ascc3 Activating signal cointegrator 1 complex subunit 3 in Danio rerio

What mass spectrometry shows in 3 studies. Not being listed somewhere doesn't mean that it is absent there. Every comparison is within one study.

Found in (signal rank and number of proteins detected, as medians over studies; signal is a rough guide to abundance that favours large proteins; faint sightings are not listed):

retina  #290 of 1300 (1 study)
embryo  #770 of 3800 (1 study)
larval trunk  #990 of 5700 (1 study)